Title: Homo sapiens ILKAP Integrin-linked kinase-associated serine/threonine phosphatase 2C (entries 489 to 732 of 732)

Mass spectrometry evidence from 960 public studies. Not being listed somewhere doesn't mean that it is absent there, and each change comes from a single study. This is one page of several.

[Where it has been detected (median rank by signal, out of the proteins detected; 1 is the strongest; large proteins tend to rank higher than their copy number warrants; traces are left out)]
- iPSC-derived midbrain progenitor cells: no. 3000 of 6700 (1 study)
- neuroblastoma cells: no. 2300 of 3800 (1 study)
- SK-N-SH cells (Homo sapiens with Japanese encephalitis virus): no. 2100 of 3200 (1 study)
- metastatic pancreatic ductal adenocarcinoma tumor: no. 3100 of 7000 (1 study)
- C3A cells: no. 2200 of 3400 (1 study)
- testis: no. 2800 of 5700 (1 study)
- HPAF-II cells: no. 2300 of 3800 (2 studies, 1800 to 2800)
- monocyte-derived macrophages: no. 2800 of 5800 (3 studies, 2400 to 3700)
- SW1463 cells: no. 3400 of 8600 (1 study)
- skin: no. 2600 of 5000 (2 studies, 1800 to 3400)
- KYSE-270 cells: no. 3400 of 8300 (1 study)
- teratoma: no. 2200 of 3400 (1 study)
- primary hepatocytes: no. 2700 of 5400 (2 studies, 2500 to 3000)
- NCI-H2030 cells: no. 2800 of 5600 (2 studies, 2200 to 3300)
- LPS141 cells: no. 3000 of 6600 (1 study)
- ACHN cells: no. 2200 of 3400 (1 study)
- pleura: no. 2800 of 5500 (1 study)
- lung adenocarcinoma cells: no. 3200 of 7100 (2 studies, 1300 to 5000)
- RPTEC/TERT1 cells: no. 2400 of 4000 (1 study)
- trophectoderm-like cells: no. 3500 of 8600 (1 study)
- endothelial cells: no. 2500 of 4300 (1 study)
- NIH:OVCAR-3 cells: no. 2700 of 4900 (1 study)
- skin fibroblasts: no. 2600 of 4400 (5 studies, 2200 to 3400)
- mesangial cells: no. 3200 of 6800 (1 study)
- RCC4 cells: no. 3100 of 6300 (1 study)
- cardiac microtissue: no. 2200 of 3300 (1 study)
- KGN cells: no. 2500 of 4100 (3 studies, 990 to 2800)
- stem cell-derived cerebral organoids: no. 2900 of 5600 (1 study)
- mesenchymal stem cells: no. 3200 of 6900 (2 studies, 2400 to 4100)
- lentoid bodies: no. 3600 of 8700 (1 study)
- enteroids: no. 3100 of 6300 (1 study)
- MDA-MB-231-LM2 cells: no. 2900 of 5600 (1 study)
- HGEK-16 gingival keratinocytes (Homo sapiens with Aggregatibacter actinomycetemcomitans): no. 2300 of 3300 (1 study)
- HFF-1 cells (Homo sapiens with Human betaherpesvirus 5): no. 2800 of 5100 (1 study)
- soleus muscle: no. 2400 of 3600 (1 study)
- blastocyst: no. 3000 of 5800 (1 study)
- retinal pigment epithelium: no. 3400 of 7100 (1 study)
- rectal cancer: no. 2500 of 4000 (1 study)
- SK-N-SH cells: no. 2300 of 3300 (1 study)
- OVCAR-3 cells: no. 3700 of 8700 (2 studies, 2700 to 4800)
- pluripotent stem cells: no. 3000 of 5600 (1 study)
- microglia: no. 3400 of 7200 (1 study)
- SiHa cells (Homo sapiens with Human papillomavirus type 16): no. 2500 of 3900 (1 study)
- ChiPS4 cells: no. 2500 of 3900 (1 study)
- ovarian carcinoma: no. 2700 of 4400 (1 study)
- Capan-2 cells: no. 2800 of 4900 (1 study)
- perirhinal cortex: no. 2800 of 4900 (1 study)
- HFFF2 cells: no. 3300 of 6700 (1 study)
- pancreatic tumor: no. 3700 of 8200 (2 studies, 3000 to 4400)
- astrocytes: no. 2600 of 4000 (2 studies, 1400 to 3700)
- coronary artery smooth muscle cells: no. 2600 of 4000 (1 study)
- dermal fibroblasts: no. 3100 of 5800 (7 studies, 2600 to 3800)
- Hs 578T cells: no. 3100 of 5600 (2 studies, 2800 to 3300)
- SCaBER cells: no. 3000 of 5400 (1 study)
- organotypic epidermis: no. 3400 of 6700 (1 study)
- liver metastasis: no. 3500 of 7000 (1 study)
- endothelial colony forming cells: no. 3800 of 8300 (1 study)
- blood neutrophils: no. 2600 of 4100 (5 studies, 2400 to 3100)
- synovial membrane: no. 3500 of 7000 (1 study)
- lung tumor: no. 3200 of 5800 (2 studies, 3100 to 3300)
- bronchial epithelial cells (Homo sapiens with Severe acute respiratory syndrome-related coronavirus): no. 3100 of 5400 (1 study)
- HFF-1 cells: no. 3100 of 5400 (3 studies, 2300 to 3300)
- stem cell-derived cardiomyocyte aggregates: no. 2600 of 4000 (1 study)
- liver spheroids: no. 3300 of 5900 (1 study)
- bronchial epithelial cells: no. 3100 of 5500 (1 study)
- intermediate monocytes: no. 2700 of 4100 (1 study)
- OVSAHO cells: no. 3000 of 5000 (1 study)
- intestinal epithelial cell monolayers: no. 3200 of 5500 (1 study)
- exocrine pancreas parenchyma: no. 3300 of 5900 (1 study)
- bronchial epithelial cells (Homo sapiens with Severe acute respiratory syndrome coronavirus 2): no. 3200 of 5400 (1 study)
- mature monocyte-derived dendritic cells (Homo sapiens with human herpesvirus 2): no. 2700 of 3800 (1 study)
- liver: no. 3100 of 5100 (11 studies, middle half 3000 to 3400)
- A375R cells: no. 3300 of 5600 (1 study)
- OV231 cells: no. 3700 of 7200 (1 study)
- valve interstitial cells: no. 3900 of 7600 (1 study)
- heart: no. 2900 of 4200 (1 study)
- D283 Med cells: no. 4400 of 9600 (1 study)
- lung microvascular endothelial cells: no. 3100 of 4600 (1 study)
- HepAD38 cells: no. 3000 of 4400 (1 study)
- Flp-In T-REx 293 cells: no. 4200 of 8300 (1 study)
- prefrontal cortex: no. 4300 of 8500 (1 study)
- iPSC-derived macrophages: no. 4500 of 9100 (1 study)
- astrocytes (Homo sapiens with Human immunodeficiency virus 1 with Severe acute respiratory syndrome coronavirus 2): no. 3500 of 5600 (1 study)
- cerebral cortex: no. 3800 of 6100 (2 studies, 3700 to 3800)
- germinal vesicle oocytes: no. 3700 of 6000 (1 study)
- right atrium: no. 3500 of 5300 (1 study)
- cholangiocytes: no. 4200 of 7500 (1 study)
- kidney cortex: no. 3800 of 6200 (1 study)
- left ventricle: no. 4000 of 6700 (2 studies, 3500 to 4600)
- astrocytes (Homo sapiens with Severe acute respiratory syndrome coronavirus 2): no. 3700 of 5600 (1 study)
- granulosa cells: no. 3800 of 5700 (1 study)
- HCCLM3 cells: no. 3900 of 5800 (1 study)
- 2-cell embryo: no. 4000 of 6100 (1 study)
- thoracic aorta: no. 4300 of 6800 (1 study)
- kidney tubulointerstitium: no. 4400 of 6800 (1 study)
- bone marrow mesenchymal stromal cells: no. 4000 of 5800 (1 study)
- hepatic stellate cells: no. 4300 of 6400 (1 study)
- intestinal organoid monolayers (Homo sapiens with microbial community): no. 4400 of 6300 (1 study)
- hippocampal graft (Homo sapiens with Mus musculus): no. 5200 of 7600 (1 study)

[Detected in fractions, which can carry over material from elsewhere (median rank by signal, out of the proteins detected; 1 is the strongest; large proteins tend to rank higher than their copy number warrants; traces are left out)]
- HEK293F cells, nucleus: no. 570 of 5100 (1 study)
- HEK293F cells, cytoplasm: no. 610 of 5700 (1 study)
- IMR-90 cells, insoluble fraction: no. 720 of 7300 (1 study)
- U2OS cells, nucleus: no. 560 of 3100 (1 study)
- SU-DHL-5 cells, chromatin: no. 590 of 3400 (1 study)
- KG-1a cells, SMA-resistant membranes: no. 600 of 2700 (1 study)
- BLaER1 cells, chromatin: no. 930 of 4800 (1 study)
- fibroblasts, nucleus: no. 1100 of 6600 (1 study)
- fibroblasts, nucleus (Homo sapiens with Murine respirovirus): no. 1200 of 6600 (1 study)
- 16HBE14o- cells, microvesicles: no. 1000 of 3800 (1 study)
- K562 cells, NP-40-soluble fraction: no. 1400 of 5400 (1 study)
- naive pluripotent stem cells, chromatin: no. 1600 of 5600 (1 study)
- glioblastoma cells, mitochondria-associated membranes: no. 1900 of 7500 (1 study)
- HEK293T cells, microsomes: no. 1800 of 6400 (1 study)
- metastatic melanoma tissue, extracellular vesicles: no. 1800 of 6000 (1 study)

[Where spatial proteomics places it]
- nucleus (UniProt gives cytoplasm): U2OS cells, NCI-H1568 cells, NCI-H1975 cells, NCI-H2009 cells, Flp-In 293 cells, THP-1 cells, CFBE41o- cells

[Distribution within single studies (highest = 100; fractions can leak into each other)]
- haematopoietic and lymphoid cancer cell lines 100, bone cancer cell lines 58, soft tissue cancer cell lines 57, large intestine cancer cell lines 55, down to biliary tract cancer cell lines 32
- KG-1a cells 100, NB4 cells 97, MM6 cells 95, SIG-M5 cells 93, down to ME-1 cells 32
- G-361 cells 100, SK-MEL-3 cells 52, RPMI-7951 cells 47, SH-4 cells 38, down to A375 cells 37
- COR-L24 cells 100, SU.86.86 cells 43, TT cells 34, KYSE-270 cells 21
- Jurkat cells 100, CAL-33 cells 90, HEK293T cells 71, SK-N-AS cells 48
- HCT116 cells 100, HEK293T cells 78, U2OS cells 73, RPE1 cells 56
- IGROV1 cells 100, CaOV3 cells 84, ES-2 cells 82, A2780 cells 76, down to OVSAHO cells 48
- fractions of neural stem cells: cytosol 100, whole 83, nucleus 41
- fractions of HEK293T cells: whole 100, microsomes 79, REEP5-positive ER membrane vesicles 43
- fractions of HEK293T cells: whole 100, microsomes 51, SEC61b-positive ER membrane vesicles 48
- fractions of MDA-MB-231 cells: small extracellular vesicles 100, large extracellular vesicles 82, motile vesicles 66, blebbisomes 43

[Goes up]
- surgically resected breast tissue from patients with triple-negative breast cancer; triple-negative breast tumor vs matched adjacent non-tumor tissue: 2× (n=9)
- human Calu-3 cells; SARS-CoV-2 infection (24 h) vs mock: 1.6× (n=3)
- colon tissue from colorectal cancer patients; colorectal cancer tumor vs adjacent normal tissue: 1.6× (n=45)
- normal human dermal fibroblasts cultured in vitro; conversion into adipocyte-like cells vs non-converted fibroblasts: 3.1× (n=6)
- crude chromatin fraction of human HEK293 cells; heat shock vs control: 3× (n=3)
- crude chromatin fraction of human HEK293 cells; heat shock followed by recovery vs control: 2.3× (n=3)
- human hematopoietic stem cells cultured ex vivo; day 11 vs day 7 of culture: 3.3× (n=4)
- H9 human embryonic stem cells differentiating into induced neurons by NGN2 induction; day 1 vs day 0 of neuronal differentiation: 1.5× (n=2)
- H9 human embryonic stem cells differentiating into induced neurons by NGN2 induction; day 2 vs day 0 of neuronal differentiation: 2× (n=2)
- H9 human embryonic stem cells differentiating into induced neurons by NGN2 induction; day 4 vs day 0 of neuronal differentiation: 2.1× (n=2)
- H9 human embryonic stem cells differentiating into induced neurons by NGN2 induction; day 6 vs day 0 of neuronal differentiation: 1.9× (n=2); this study has 3 more such comparisons
- human induced pluripotent stem cells 201B7 vs human dermal fibroblasts HDF1388 in culture; iPSC 201B7 vs parental dermal fibroblasts: 2× (n=3)
- small extracellular vesicles from the supernatant of human iPSC-derived astrocytes; JC polyomavirus infection (day 21) vs mock infection: 15× (n=4)
- human KOLF2.1J iPSCs differentiated into neurons in culture; day 3 of neuronal differentiation vs undifferentiated iPSCs: 2.1× (n=5)
- human KOLF2.1J iPSCs differentiated into neurons in culture; day 7 of neuronal differentiation vs undifferentiated iPSCs: 1.6× (n=5)
- human NGN3-inducible iPSC-derived neurons (NGN3m line) differentiated in culture; day 3 vs day 0 of doxycycline-induced NGN3 differentiation: 2.9× (n=3)
- human Ff-I01 iPSCs differentiated into hepatocyte-like cells in 2D culture; day 4 of differentiation vs day 0 iPSCs: 1.6× (n=2)
- formalin-fixed paraffin-embedded liver tissue from patients with hepatocellular carcinoma; lymphocyte-rich hepatocellular carcinoma vs adjacent normal tissue: 1.7× (n=13)
- human LNCaP prostate cancer cells vs human RWPE-1 benign prostate epithelial cells; LNCaP prostate cancer cells vs benign RWPE-1 cells, both in MEM: 1.6× (n=3)
- early-stage non-small cell lung cancer tumours; large cell neuroendocrine carcinoma vs adenocarcinoma: 1.4× (n=10)
- human PaTu-8902 pancreatic cancer cells; 5 uM brequinar (7 days) vs DMSO: 1.6× (n=3)
- laser-microdissected cells from formalin-fixed prostate tissue of a patient with signet ring cell carcinoma; signet ring carcinoma cells vs non-cancerous epithelial cells: 2× (n=3)
- human RD embryonal rhabdomyosarcoma cells; STAU1 knockdown vs control: 1.7× (n=3)
- human induced pluripotent stem cell-derived retinal pigment epithelium monolayers; 48 h after enzymatic dissociation vs undissociated monolayer: 1.4× (n=3)
- chromatin fraction of human U2OS cells; H2O2 (60 min) vs untreated: 1.8× (n=4)

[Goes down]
- human 1BR3-hTERT immortalized fibroblasts; 6 Gy irradiation (48 h) vs untreated, in PBRM1 knockout cells: 1.6× (n=2)
- primary B cells isolated from human peripheral blood and cultured; EBV infection (4 days) vs uninfected: 1.4× (n=3)
- primary B cells isolated from human peripheral blood and cultured; EBV infection (7 days) vs uninfected: 1.4× (n=3)
- primary B cells isolated from human peripheral blood and cultured; EBV infection (14 days) vs uninfected: 1.6× (n=3)
- primary B cells isolated from human peripheral blood and cultured; EBV infection (28 days) vs uninfected: 1.6× (n=3)
- cultured human cells; STM METTL3 inhibitor vs DMSO: 1.7× (n=4)
- human neocortex-derived neuroepithelial stem cell cultures; 60 days of differentiation vs undifferentiated stem cells: 1.6× (n=3)
- human neocortex-derived neuroepithelial stem cell cultures; 90 days of differentiation vs undifferentiated stem cells: 1.9× (n=3)
- human neocortex-derived neuroepithelial stem cell cultures; 120 days of differentiation vs undifferentiated stem cells: 1.8× (n=2)
- adipocytes differentiated in culture from stromal vascular fraction cells of human subcutaneous adipose tissue; rosiglitazone vs solvent control: 1.5× (n=7)
- human HaCaT keratinocytes; high-irradiance blue light vs dark control: quantified only in control (n=3)
- human HMC3 microglial cells; narciclasine (24 h) vs DMSO: 1.7× (n=3)
- human HMC3 microglial cells; Torin2 (24 h) vs DMSO: 2.1× (n=3)
- human hTERT RPE-1 retinal pigment epithelial cells; ionizing radiation-induced senescence vs proliferating cells: 3.4× (n=4)
- human imBMEP-A immortalized bone marrow erythroid progenitor cells; day 7 vs day 0 of differentiation: 3.5× (n=8)
- proliferative early-passage human IMR90 lung fibroblasts; Inflachromene (5 days) vs untreated: 1.7× (n=3)
- induced hepatocytes differentiated from human iPSCs in culture vs human induced pluripotent stem cells; induced hepatocytes vs iPSCs, both control: 2.1× (n=5)
- day-12 induced neurons derived from human H9 embryonic stem cells; ATG12 knockout vs wild type: 1.5× (n=3)
- human iPSC-derived cardiomyocytes; day 60 vs day 5 of maturation, wild type: 2.8× (n=3)
- human iPSC-derived cardiomyocytes; day 60 vs day 5 of maturation, cTnC D65A mutant: 2.1× (n=3)
- human NGN3-inducible iPSC-derived neurons (NGN3m line) differentiated in culture; day 5 vs day 3 of doxycycline-induced NGN3 differentiation: 2.2× (n=3)
- human Ff-I01 iPSCs differentiated into hepatocyte-like cells in 2D culture; day 11 of differentiation vs day 0 iPSCs: 1.6× (n=3)
- human Ff-I01 iPSCs differentiated into hepatocyte-like cells in 2D culture; day 13 of differentiation vs day 0 iPSCs: 2× (n=3)
- human Ff-I01 iPSCs differentiated into hepatocyte-like cells in 2D culture; day 17 of differentiation vs day 0 iPSCs: 2.7× (n=2)
- human Ff-I01 iPSCs differentiated into hepatocyte-like cells in 2D culture; day 21 of differentiation vs day 0 iPSCs: 2.4× (n=3)
- human K029A melanoma cells; chronic BRAF-inhibitor resistant vs parental, both DMSO-treated: 2× (n=3)
- NP-40-soluble proteins of human K562 cells; heat shock (1 h recovery) vs mock shock: 1.3× (n=3)
- immortalized human KM155C25 skeletal muscle satellite cells; differentiation day 4 (96 h) vs proliferating myoblasts (day -1): 1.3× (n=3)
- monocyte-derived myeloid cells from healthy human blood donors vs monocytes from healthy human blood donors; M2 macrophages vs monocytes: 2.6× (n=3)
- human MCF10A cells; TGF-β1 (10 days) vs untreated: 1.4× (n=2)
- human MDA-MB-231 breast cancer cells; palbociclib (7 days) vs DMSO, in serum-containing medium: 2.3× (n=2)
- human MDA-MB-231 breast cancer cells; palbociclib (7 days) vs DMSO, serum-free medium for the last 24 h: 1.9× (n=3)
- serum-free culture medium of human MDA-MB-231 breast cancer cells; palbociclib (7 days) vs DMSO: 1.6× (n=3)
- pancreatic cells differentiated in vitro from human embryonic stem cell line HUES8; day 59 duct-like organoids vs day 13 pancreatic progenitors: 1.5× (n=3)
- human PC3 prostate cancer cells vs human RWPE-1 benign prostate epithelial cells; PC3 prostate cancer cells vs benign RWPE-1 cells, both in MEM: 1.6× (n=3)
- human PSN1 pancreatic cancer cells; JNJ-64619178 plus indisulam (96 h) vs DMSO: 1.6× (n=8)
- human ReNcell neural stem cells differentiated into neurons; day 8 vs day 0 of neuronal induction, 2D culture: 1.6× (n=2)
- human ReNcell neural stem cells differentiated into neurons; day 18 vs day 0 of neuronal induction, 2D culture: 1.7× (n=2)
- human RPE1 cells arrested in G1 with palbociclib; palbociclib 6 days vs 2 days: 1.6× (n=3)
- human SH-SY5Y neuroblastoma cells; retinoic acid in 10% FBS for 6 days vs undifferentiated: 1.9× (n=3)
- human SH-SY5Y neuroblastoma cells; retinoic acid then retinoic acid plus TPA in 10% FBS for 6 days vs undifferentiated: 1.8× (n=3)
- human SH-SY5Y neuroblastoma cells; differentiation for 10 days vs undifferentiated, wild type: 2.1× (n=3)
- human SW620 colorectal adenocarcinoma cells vs human SW480 colorectal adenocarcinoma cells; SW620 vs SW480 cells: 1.3× (n=3)

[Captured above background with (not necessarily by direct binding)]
- RIME pull-downs from human 42D enzalutamide-resistant prostate cancer cells; ARNTL pull-down vs IgG, enzalutamide-resistant 42D cells: 310× (n=4)
- BioID proximity-labeling pull-downs from human Flp-In T-REx 293 cells; BirA-ADAR1 p110 vs BirA-GFP, both poly(I:C) treated: quantified only in p110 poly(I:C) (n=3)
- pull-downs with recombinant AMP-Rlig1 from lysates of human HEK293 Rlig1-knockout cells vs pull-downs with beads alone from lysates of human HEK293 Rlig1-knockout cells; AMP-Rlig1 pull-down vs bead control, unstressed cells: quantified only in AMP-Rlig1 (n=3)
- pull-downs with recombinant K57A-Rlig1 from lysates of human HEK293 Rlig1-knockout cells vs pull-downs with beads alone from lysates of human HEK293 Rlig1-knockout cells; K57A-Rlig1 pull-down vs bead control, unstressed cells: quantified only in K57A-Rlig1 (n=3)
- pull-downs with recombinant AMP-Rlig1 from lysates of human HEK293 Rlig1-knockout cells vs pull-downs with beads alone from lysates of human HEK293 Rlig1-knockout cells; AMP-Rlig1 pull-down vs bead control, menadione-treated cells: 10× (n=3)
- pull-downs with recombinant K57A-Rlig1 from lysates of human HEK293 Rlig1-knockout cells vs pull-downs with beads alone from lysates of human HEK293 Rlig1-knockout cells; K57A-Rlig1 pull-down vs bead control, menadione-treated cells: 7× (n=3)
- pull-downs from the nuclear fraction of DSP-crosslinked human HEK293-F cells; anti-CCT3 IP vs mock IgG IP, nuclear fraction: quantified only in nucleus CCT3 (n=4)
- NeutrAvidin pull-downs of biotinylated proteins from human HEK293T cells expressing mitochondria-targeted BioID2 fusions; active ARL5A (Q70L) bait vs BioID2 alone: 4.9× (n=3)
- NeutrAvidin pull-downs of biotinylated proteins from human HEK293T cells expressing mitochondria-targeted BioID2 fusions; inactive ARL5A (T30N) bait vs BioID2 alone: 6.5× (n=3)
- streptavidin pull-downs from human HEK293T (Flp-In T-REx 293) cells with tetracycline-induced expression of the biotin ligase BirA*, grown with biotin; PSMA4-BirA* pull-down vs BirA* alone: 2.6× (n=4)
- streptavidin pull-downs from paraformaldehyde-fixed human HEK293T cells expressing lamin A, labelled in trans with scFv-APEX2; SunTag-lamin A vs untagged lamin A: 2.5× (n=3)
- RIME pull-downs from human LNCaP prostate cancer cells; ARNTL pull-down vs IgG, cells in FBS: 220× (n=4)
- RIME pull-downs from human LNCaP prostate cancer cells; ARNTL pull-down vs IgG, cells treated with enzalutamide for 48 h: 200× (n=4)
- streptavidin pull-downs from human U2OS cell lines stably expressing TurboID constructs; TurboID-PML wild type vs TurboID alone: 2.2× (n=3)
- streptavidin pull-downs from human U2OS cell lines stably expressing TurboID constructs; TurboID-PML 3MAS mutant vs TurboID alone: 2.6× (n=3)
- streptavidin pull-downs from human U2OS cell lines stably expressing TurboID constructs; TurboID-PML wild type vs TurboID alone, both with arsenic trioxide: 2.5× (n=3)
- streptavidin pull-downs from human U2OS Flp-In T-REx cells expressing TurboID fusions, induced with tetracycline for 24 h; TurboID-TAp53β pull-down vs TurboID alone: 5.8× (n=3)
- streptavidin pull-downs from human U2OS Flp-In T-REx cells expressing TurboID fusions, induced with tetracycline for 24 h; TurboID-TAp53γ pull-down vs TurboID alone: 2.8× (n=3)
- streptavidin pull-downs from human U2OS Flp-In T-REx cells expressing TurboID fusions, induced with tetracycline for 24 h; TurboID-Δ133p53α pull-down vs TurboID alone: 5.1× (n=3)
- streptavidin pull-downs from human U2OS Flp-In T-REx cells expressing TurboID fusions, induced with tetracycline for 24 h; TurboID-Δ133p53β pull-down vs TurboID alone: 2.4× (n=3)
- streptavidin pull-downs from human U2OS Flp-In T-REx cells expressing TurboID fusions, induced with tetracycline for 24 h; TurboID-Δ40p53α pull-down vs TurboID alone: 9.5× (n=3)

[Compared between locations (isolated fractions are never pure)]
- Homo sapiens; primary adipocytes vs stromal vascular fraction: 2.5× lower (n=7)
- Homo sapiens; blood outgrowth endothelial cells vs umbilical vein endothelial cells, both untreated: 1.5× lower (n=3)
- Homo sapiens CD4+ T cells; nucleus vs cytosol, resting cells: 2.5× lower (n=3)
- Homo sapiens CD4+ T cells; membrane/organelle fraction vs cytosol, resting cells: 1.8× lower (n=3)
- Homo sapiens; foreskin fibroblasts vs H9 embryonic stem cells: 1.5× lower (n=3)
- human HEK293T cells expressing cleavable epitope-tagged REEP5; microsomes vs cell lysate: 1.3× lower (n=3)
- human HEK293T cells expressing cleavable epitope-tagged SEC61b; microsomes vs cell lysate: 1.9× lower (n=3)
- Homo sapiens; HT-29 cells vs iPSCs: 1.6× higher (n=3)
- sorted cells of the IDH1-mutant astrocytoma-derived line LGG275 after growth factor withdrawal; CD44-negative GLAST-negative oligodendrocyte-like cells vs CD44-positive GLAST-positive astrocyte-like cells: 2.4× higher (n=3)
- Homo sapiens; liver sinusoidal endothelial cells vs hepatocytes: 6.5× higher (n=3)
- Homo sapiens; MCF-7 vs HEK293 cells: 2.5× lower (n=3)
- human neural stem cells; nucleus vs whole cell input: 2.1× lower (n=4)
- human neural stem cells; nucleus vs cytosol: 2.4× lower (n=4)
- Homo sapiens; islets vs exocrine tissue, non-pregnant: 1.5× higher (n=6)
- Homo sapiens; PC3 vs 22RV1 cells, both vehicle controls in full medium: 1.7× higher (n=2)
- Homo sapiens; whole adipose tissue vs stromal vascular fraction: 1.7× lower (n=7)

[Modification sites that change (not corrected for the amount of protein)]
- K75 acetylation (Q9H0C8): human JJN3 multiple myeloma cells; KANSL2 knockout vs wild type: 1.6× higher (n=4)
- S13 phosphorylation (Q9H0C8): human A549 cells; HBSS starvation (1 h) vs fed DMEM: 1.9× higher (n=6)
- S13 phosphorylation (Q9H0C8): human primary CD8+ T cells; prostaglandin E2 vs untreated: 2.1× lower (n=5)
- S13 phosphorylation (Q9H0C8): human Jurkat T cells; activation for 15 min vs unstimulated: 2.5× higher (n=3)
- S13 phosphorylation (Q9H0C8): human Jurkat T cells; activation for 6 h vs unstimulated: 2.6× higher (n=3)
- S13 phosphorylation (Q9H0C8): human retinal pigment epithelial cells; USP7 inhibitor (2 h) vs untreated: 1.4× higher (n=3)
- S13 phosphorylation (Q9H0C8): human retinal pigment epithelial cells; USP7 inhibitor (4 h) vs untreated: 1.5× higher (n=2)
- S13 phosphorylation (Q9H0C8): human retinal pigment epithelial cells; okadaic acid vs untreated: 1.5× higher (n=3)
- S13 phosphorylation (Q9H0C8): differentiated human SGBS adipocytes at day 12; 2 µM rosiglitazone vs solvent control: 8.3× higher (n=4)
- S13 phosphorylation (Q9H0C8): human skin-derived mast cells cultured from skin; SCF (8 min) vs untreated: 2.1× higher (n=3)
- S13 phosphorylation (Q9H0C8): human SW-480 colorectal adenocarcinoma cells; LB-100 (4 µM, 12 h) vs untreated: 1.9× lower (n=4)
- S82 phosphorylation (Q9H0C8): human OVCAR-8 ovarian cancer cells; brigatinib (2.5 µM, 24 h) vs untreated: 1.5× lower (n=3)
- T81 phosphorylation (Q9H0C8): human MIA PaCa-2 pancreatic cancer cells; MRTX1257 (24 h) vs DMSO: 2.1× lower (n=4)